PA2551, Probable transcriptional regulator in Pseudomonas aeruginosa

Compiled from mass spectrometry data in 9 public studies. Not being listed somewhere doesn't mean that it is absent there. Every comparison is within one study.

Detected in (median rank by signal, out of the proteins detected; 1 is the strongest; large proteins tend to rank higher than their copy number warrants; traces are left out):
- cultured cells — no. 1300 of 2800 (7 studies, 670 to 2400)
- cultured cells (Pseudomonas aeruginosa with Pseudomonas phage phiKZ) — no. 1500 of 2700 (1 study)
- cultured cells (Pseudomonas aeruginosa with Pseudomonas phage WCHPA-P1) — no. 1800 of 3400 (1 study)